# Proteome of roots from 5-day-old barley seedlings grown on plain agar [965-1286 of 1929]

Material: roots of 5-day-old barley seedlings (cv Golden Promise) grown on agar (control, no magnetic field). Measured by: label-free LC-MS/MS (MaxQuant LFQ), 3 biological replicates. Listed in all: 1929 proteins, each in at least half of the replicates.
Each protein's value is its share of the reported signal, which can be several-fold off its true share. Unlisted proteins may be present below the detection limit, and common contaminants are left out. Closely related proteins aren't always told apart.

LOC123432479, Predicted protein	130 ppm
F2CQ25, Predicted protein	130 ppm
M0UDP4, Uncharacterized protein	130 ppm
M0YDP9, Aspartic proteinase	130 ppm
F2DVM2, non-specific serine/threonine protein kinase	130 ppm
A0A287SEZ9, Uncharacterized protein	130 ppm
A0A287H538, Dirigent protein	130 ppm
F2E4I7, RNA helicase	130 ppm
F2DSV5, Predicted protein	130 ppm
B5AAU3, Chorismate synthase	130 ppm
A0A287M761, Uncharacterized protein	130 ppm
A0A287ITA6, Polyadenylate-binding protein	130 ppm
M0WV56, Annexin	130 ppm
A0A287TUX2, Uncharacterized protein	130 ppm
A0A287DU90, Uncharacterized protein	130 ppm
M0W8Z2, Uncharacterized protein	130 ppm
A0A287JTQ8, Uncharacterized protein	130 ppm
M0VFE4, Reticulon-like protein	130 ppm
A0A287PFN5, Uncharacterized protein	120 ppm
M0V7Z7, Uncharacterized protein	120 ppm
F2CWJ3, Glyceraldehyde-3-phosphate dehydrogenase	120 ppm
M0XN74, Acetyl-coenzyme A synthetase	120 ppm
M0WVS8, Uncharacterized protein	120 ppm
A0A287MHW4, Uncharacterized protein	120 ppm
A0A287I770, Uncharacterized protein	120 ppm
M0VXR8, RRM domain-containing protein	120 ppm
A0A287PKZ8, Uncharacterized protein	120 ppm
A0A287EAI5, Uncharacterized protein	120 ppm
GER5a, Germin-like protein 5a	120 ppm
F2E0R5, pyridoxal kinase	120 ppm
A0A287NLH6, Uncharacterized protein	120 ppm
A0A287F8M8, UDP-glucose:glycoprotein glucosyltransferase	120 ppm
A0A287S2I3, Uncharacterized protein	120 ppm
F2E0S1, Guanosine nucleotide diphosphate dissociation inhibitor	120 ppm
Q8SA48, Uncharacterized protein 259I16.6	120 ppm
F2CYU4, Cytochrome b-c1 complex subunit Rieske, mitochondrial	120 ppm
LOC123443703, Predicted protein	120 ppm
A0A287WLE3, 3-hydroxy-3-methylglutaryl coenzyme A synthase	120 ppm
LOC123430567, eIF-(iso)4F 25 kDa subunit	120 ppm
A0A287Q5M3, Uncharacterized protein	120 ppm
psbA, Photosystem II protein D1	120 ppm
A0A287FPI1, Uncharacterized protein	120 ppm
A0A287U0I6, Uncharacterized protein	120 ppm
A0A287V253, Glycosyltransferase	120 ppm
M0V1L7, Uncharacterized protein	120 ppm
A0A287TIC3, Uncharacterized protein	120 ppm
F2DG78, Predicted protein	120 ppm
A0A287MIQ3, Uncharacterized protein	120 ppm
M0Y1W3, AAA+ ATPase domain-containing protein	120 ppm, found in 2 of 3
A0A287MIC8, Arginine biosynthesis bifunctional protein ArgJ, chloroplastic	120 ppm
A0A287W654, Uncharacterized protein	120 ppm
M0XSP9, Succinate-semialdehyde dehydrogenase	120 ppm
M0XM18, Uncharacterized protein	120 ppm
F2D6F2, ER membrane protein complex subunit 1	120 ppm
LOC123449627, Eukaryotic translation initiation factor 3 subunit K	120 ppm
M0Z1C9, Ribosomal protein	110 ppm
F2DRP8, Predicted protein	110 ppm
A0A287X7A5, Transmembrane 9 superfamily member	110 ppm
A0A287J6P3, Uncharacterized protein	110 ppm
LOC123443424, Predicted protein	110 ppm
A0A287XD56, NAD-dependent epimerase/dehydratase domain-containing protein	110 ppm
A0A287VQA0, Uncharacterized protein	110 ppm
M0YNU3, Lipoxygenase	110 ppm, found in 2 of 3
A0A287SGT1, Uncharacterized protein	110 ppm
A0A287VC21, Uncharacterized protein	110 ppm
A0A287RL62, Uncharacterized protein	110 ppm
F2CSY5, Trafficking protein particle complex subunit	110 ppm
F2CYR6, Predicted protein	110 ppm
M0X0A5, Actin	110 ppm
A0A287JEQ7, Uncharacterized protein	110 ppm
F2E6C0, Proline dehydrogenase	110 ppm
A0A287HNE6, Aldose 1-epimerase	110 ppm
A0A287V4M4, Uncharacterized protein	110 ppm
M0WJC3, Uncharacterized protein	110 ppm
F2D5K9, Predicted protein	110 ppm
A0A287JVR0, Uncharacterized protein	110 ppm
A0A287RWJ7, Uncharacterized protein	110 ppm
A0A287MAR0, Uncharacterized protein	110 ppm
A0A287XTX0, Uncharacterized protein	110 ppm
M0WM50, Uncharacterized protein	110 ppm
F2DWX8, NAD(P)H dehydrogenase (quinone)	110 ppm
F2CYT1, Predicted protein	110 ppm
A0A287UG69, Uncharacterized protein	110 ppm
A0A287IB19, Eukaryotic translation initiation factor 3 subunit H	110 ppm
F2DF14, Signal recognition particle subunit SRP72	110 ppm
F2CQN1, Predicted protein	110 ppm
LOC123444155, Predicted protein	110 ppm
A0A287L7N0, Uncharacterized protein	110 ppm
A0A287IBT5, Uncharacterized protein	110 ppm
A0A287QBI1, Uncharacterized protein	110 ppm
M0WZB5, Proteasome subunit alpha type	110 ppm
LOC123444953, Predicted protein	110 ppm
F2CPL4, Predicted protein	110 ppm
F2E709, 3-hydroxyisobutyryl-CoA hydrolase	110 ppm
M0XDX5, Uncharacterized protein	110 ppm
M0V6V6, Uncharacterized protein	110 ppm
A0A287RAB2, Uncharacterized protein	110 ppm
A0A287KHS9, Uncharacterized protein	110 ppm
M0YZL4, Uncharacterized protein	110 ppm
A0A287EZH9, Uncharacterized protein	110 ppm
A0A287GFX8, 6-phosphogluconate dehydrogenase, decarboxylating	100 ppm
A0A287FYP3, Uncharacterized protein	100 ppm
M0VYC1, Probable 6-phosphogluconolactonase	100 ppm
A0A287VNC2, Uncharacterized protein	100 ppm
M0WPT0, 3-hydroxy-3-methylglutaryl coenzyme A synthase	100 ppm
A0A287M7G2, Uncharacterized protein	100 ppm
A0A287H2A9, Uncharacterized protein	100 ppm
A0A287JGH9, Uncharacterized protein	100 ppm
A0A287GMB4, Uncharacterized protein	100 ppm
A0A287WMW8, Uncharacterized protein	100 ppm, found in 2 of 3
M0VU56, Uncharacterized protein	100 ppm
M0XCI1, Arginine decarboxylase	100 ppm
A0A287I9Q8, Uncharacterized protein	100 ppm
A0A287KBJ3, Translation machinery-associated protein 22	100 ppm
A0A287PPA7, Uncharacterized protein	100 ppm
A0A287V1K8, Transmembrane 9 superfamily member	100 ppm
A0A287FRA8, Uncharacterized protein	100 ppm
A0A287PL36, Uncharacterized protein	100 ppm
F2D3C1, Vacuolar protein sorting-associated protein 35	100 ppm
M0XDB6, Uncharacterized protein	100 ppm
M0WQE8, Proteasome subunit beta	100 ppm
M0YEA2, Ferredoxin--NADP reductase, chloroplastic	100 ppm
M0UVJ7, Uncharacterized protein	100 ppm
A0A287HRA7, Uncharacterized protein	100 ppm
A0A287K2A4, Uncharacterized protein	100 ppm
B4ESE3, Legumain	100 ppm
A0A287JRD4, Uncharacterized protein	100 ppm
M0VI12, Uncharacterized protein	100 ppm
A0A287III2, Uncharacterized protein	100 ppm
F2CUF4, Predicted protein	100 ppm
A0A287VB41, Uncharacterized protein	100 ppm
F2DHN0, 3''-deamino-3''-oxonicotianamine reductase	99 ppm
M0VRB0, Uncharacterized protein	99 ppm
A0A287ISD0, Uncharacterized protein	99 ppm
M0Z6B5, DUF642 domain-containing protein	99 ppm
F2EFP3, Predicted protein	99 ppm
A0A287EVK3, Uncharacterized protein	98 ppm
F2DYM4, aminodeoxychorismate lyase	98 ppm
A0A287KMM9, Uncharacterized protein	98 ppm
A0A287LL26, Uncharacterized protein	98 ppm
A0A287G7M5, Uncharacterized protein	98 ppm
A0A287PN11, 1,2-dihydroxy-3-keto-5-methylthiopentene dioxygenase	98 ppm
A0A287WJQ6, Uncharacterized protein	98 ppm
A0A287WDR4, Uncharacterized protein	98 ppm, found in 2 of 3
A0A287VNY5, Gamma carbonic anhydrase	97 ppm
LOC123449160, Uncharacterized protein	97 ppm
LOC123410249, Predicted protein	97 ppm
A0A287X9F8, Uncharacterized protein	96 ppm
A0A287RSX4, Uncharacterized protein	95 ppm
A0A287N4J3, Uncharacterized protein	95 ppm
A0A287E4G6, Uncharacterized protein	95 ppm
F2DAW8, Predicted protein	94 ppm
M0VKT2, Soluble inorganic pyrophosphatase	94 ppm
A0A287T452, Uncharacterized protein	94 ppm
F2CWN4, Signal recognition particle 54 kDa protein	94 ppm
A0A287UX25, Aminotransferase class I/classII large domain-containing protein	94 ppm
M0VID3, Uncharacterized protein	94 ppm, found in 2 of 3
A0A287IB27, Uncharacterized protein	94 ppm
Cel5, Endoglucanase	94 ppm
M0UPR9, Uncharacterized protein	93 ppm
F2CVG7, Predicted protein	93 ppm
M0WMM0, Uncharacterized protein	93 ppm
A0A287SUL6, soluble epoxide hydrolase	93 ppm
F2DS97, Mitogen-activated protein kinase	93 ppm
A0A287IKA5, Uncharacterized protein	92 ppm
M0YZ28, Patatin	92 ppm
A0A287SDG8, COBRA-like protein	92 ppm
A0A287WLH9, Uncharacterized protein	92 ppm
A0A287HH01, Uncharacterized protein	92 ppm
A0A287P6G4, Mitogen-activated protein kinase	91 ppm
A0A287GE40, Uncharacterized protein	91 ppm
hir1, Hypersensitive-induced reaction protein 1	91 ppm
A0A287VCH7, Uncharacterized protein	91 ppm, found in 2 of 3
A0A287LWI2, Uncharacterized protein	91 ppm
F2DVE5, shikimate dehydrogenase (NADP(+))	91 ppm
A0A287P5V6, Uncharacterized protein	91 ppm
A0A287EHH1, Uncharacterized protein	91 ppm
LOC123447579, Uncharacterized protein	90 ppm
A0A287PLA9, Uncharacterized protein	90 ppm
A0A287UKK3, Uncharacterized protein	90 ppm
A0A287P3P4, Uncharacterized protein	90 ppm
A0A287KL16, Uncharacterized protein	90 ppm
A0A287IFK7, Uncharacterized protein	90 ppm
A0A287HID9, Uncharacterized protein	90 ppm
F2DT93, Predicted protein	89 ppm
F2D4G9, Predicted protein	89 ppm
M0W3T1, Uncharacterized protein	89 ppm
A0A287X4S1, Uncharacterized protein	89 ppm
A0A287EI07, Uncharacterized protein	89 ppm
A0A287PF70, Phosphomannomutase	89 ppm
A0A287RF91, Uncharacterized protein	89 ppm
A0A287EVF6, Uncharacterized protein	88 ppm
A0A287PAY3, Uncharacterized protein	88 ppm
F2DP49, Allene oxide cyclase, chloroplastic	88 ppm
A0A287KST5, Uncharacterized protein	88 ppm
A0A287NQC1, Uncharacterized protein	88 ppm
LOC123449589, Ubiquitin-fold modifier-conjugating enzyme 1	88 ppm
A0A287NPW4, Uncharacterized protein	88 ppm
LOC123403884, Peroxiredoxin	87 ppm, found in 2 of 3
A0A287TVE0, Fumarylacetoacetase	87 ppm
F2DKP3, Beta-adaptin-like protein	87 ppm
M0XDZ0, Uncharacterized protein	87 ppm
F2DY13, Predicted protein	87 ppm
A0A287KS33, Peroxidase	86 ppm, found in 2 of 3
A0A287QEN7, Uncharacterized protein	86 ppm
A0A287T6H5, Uncharacterized protein	86 ppm
A0A287P8D6, Uncharacterized protein	86 ppm
A0A287GTJ2, Uncharacterized protein	86 ppm
A0A287GQU9, Uncharacterized protein	86 ppm
A0A287DV89, Uncharacterized protein	86 ppm
A0A287UGR8, Uncharacterized protein	86 ppm
A0A287QP21, Uncharacterized protein	86 ppm
A0A287LEB5, Uncharacterized protein	86 ppm
A0A287SQE3, Glycosyltransferase	85 ppm
A0A287EKB5, Uncharacterized protein	85 ppm
A0A287RN20, Uncharacterized protein	85 ppm
F2E390, Ribosomal protein	85 ppm, found in 2 of 3
M0X2A8, Methyltransferase	85 ppm
A0A287XVJ9, Uncharacterized protein	85 ppm
CYN, Cyanate hydratase	85 ppm
M0XIV0, Uncharacterized protein	85 ppm
A0A287N6G3, Uncharacterized protein	85 ppm
A0A287X8A4, Uncharacterized protein	84 ppm
M0WD89, ribose-phosphate diphosphokinase	84 ppm
M0V9A9, Uncharacterized protein	84 ppm
F2DLH9, Large ribosomal subunit protein uL3c	84 ppm
A0A287LG47, Uncharacterized protein	84 ppm
F2CPM8, plant cystathionine gamma-synthase	84 ppm
F2DWU3, Predicted protein	84 ppm
A0A287W4A7, Uncharacterized protein	84 ppm
A0A287SYQ0, Uncharacterized protein	83 ppm
A0A287SI77, Uncharacterized protein	83 ppm
A0A287T1H6, Uncharacterized protein	83 ppm, found in 2 of 3
F2D351, Predicted protein	83 ppm
A0A287QB46, Uncharacterized protein	82 ppm
A0A287UW09, Alpha-amylase	82 ppm, found in 2 of 3
F2DGW5, Endoglucanase	82 ppm
A0A287U993, PROP1-like PPR domain-containing protein	82 ppm
A0A287I2K0, Uncharacterized protein	82 ppm
A0A287HT99, Uncharacterized protein	82 ppm
A0A287RG91, Uncharacterized protein	82 ppm
A0A287GWJ3, Uncharacterized protein	82 ppm
A0A287L129, V-type proton ATPase subunit	82 ppm
LOC123443141, Predicted protein	81 ppm
F2DNA3, Predicted protein	81 ppm
M0Y0K6, Uncharacterized protein	81 ppm
A0A287HTR4, Uncharacterized protein	81 ppm
M0Z0Z8, CBS domain-containing protein	81 ppm
A0A287V2T2, AP-1 complex subunit gamma	80 ppm
A0A287FYF3, DNA helicase	80 ppm
A0A287FCD3, Uncharacterized protein	80 ppm, found in 2 of 3
A0A287VQ31, Mitogen-activated protein kinase	80 ppm
A0A287EUU6, Uncharacterized protein	80 ppm
LOC123447847, Predicted protein	80 ppm
A0A287SNX0, Uncharacterized protein	80 ppm
M0Z285, Uncharacterized protein	80 ppm
A0A287HHQ0, Uncharacterized protein	79 ppm
A0A287KH30, Carboxypeptidase	79 ppm
F2CWS1, Predicted protein	79 ppm
LOC123451936, Predicted protein	79 ppm
A0A287XF72, Uncharacterized protein	79 ppm
A0A287IND4, Uncharacterized protein	79 ppm
A0A287Q857, Uncharacterized protein	78 ppm
F2DQG9, UDP-sugar pyrophosphorylase	78 ppm
A0A287WZ94, Uncharacterized protein	78 ppm
M0YZV3, Uncharacterized protein	78 ppm
LOC123425559, Predicted protein	77 ppm
A0A287FLR2, Uncharacterized protein	77 ppm
A0A287LJF9, Profilin	77 ppm, found in 2 of 3
A0A287GMI6, Uncharacterized protein	77 ppm
A0A287SWL7, Cellulose synthase	77 ppm
LOC123396008, Predicted protein	77 ppm
A0A287SBG6, Uncharacterized protein	77 ppm
A0A287H7D4, Uncharacterized protein	77 ppm
M0XCA1, Uncharacterized protein	77 ppm
A0A2R9IRF0, Uncharacterized protein	76 ppm
M0WYH0, Uncharacterized protein	76 ppm
F2CWY5, Chlorophyll a-b binding protein, chloroplastic	76 ppm
petA, Cytochrome f	76 ppm, found in 2 of 3
A0A287T742, Uncharacterized protein	76 ppm
F2CPV3, Predicted protein	76 ppm
A0A287DWU3, Uncharacterized protein	76 ppm
A0A287HNX4, Uncharacterized protein	76 ppm
A0A287H8H4, Uncharacterized protein	76 ppm
A0A287FE23, Uncharacterized protein	75 ppm
A0A287J334, acetylglutamate kinase	75 ppm
F2DR19, Histidinol dehydrogenase, chloroplastic	75 ppm
A0A287XA71, Uncharacterized protein	75 ppm
F2E732, Predicted protein	75 ppm
F2DLD8, Sulfurtransferase	75 ppm
A0A287TKM2, Uncharacterized protein	75 ppm
F2DUF3, Purple acid phosphatase	74 ppm
A0A287H404, Uncharacterized protein	74 ppm
A0A287UUP4, Uncharacterized protein	74 ppm
A0A287KN50, Uncharacterized protein	74 ppm
F2DGN0, Predicted protein	74 ppm
A0A287M279, Uncharacterized protein	74 ppm
A0A287SXA5, Uncharacterized protein	74 ppm
M0WSS9, Uncharacterized protein	73 ppm
A0A287I763, Uncharacterized protein	73 ppm
A0A287J8S7, Uncharacterized protein	73 ppm, found in 2 of 3
M0WQY8, Uncharacterized protein	73 ppm, found in 2 of 3
A0A287QM05, Prefoldin subunit 3	73 ppm
F2DKX5, Malate dehydrogenase	73 ppm
A0A287R126, Homoserine dehydrogenase	73 ppm
EFTS, Elongation factor Ts, mitochondrial	73 ppm, found in 2 of 3
A0A287Q3Z2, Nascent polypeptide-associated complex subunit beta	73 ppm
F2CWS0, Predicted protein	73 ppm
A0A287S723, NADPH--cytochrome P450 reductase	73 ppm
F2CZT5, Predicted protein	72 ppm
A0A287W5B1, Phosphoacetylglucosamine mutase	72 ppm
F2DQ58, Predicted protein	72 ppm
A0A287JEB4, Carboxypeptidase	72 ppm
M0UTL6, Uncharacterized protein	72 ppm
A0A287QQP4, Probable bifunctional methylthioribulose-1-phosphate dehydratase/enolase-phosphatase E1	72 ppm
M0X651, 60S ribosomal protein L18a	72 ppm, found in 2 of 3
A0A287VIA5, Uncharacterized protein	72 ppm
A0A287GUR8, Cysteine synthase	72 ppm, found in 2 of 3
M0Y8U1, 40S ribosomal protein S12	71 ppm, found in 2 of 3
M0WY96, Uncharacterized protein	71 ppm
F2DB60, Peroxidase	71 ppm
A0A287E6H1, Uncharacterized protein	71 ppm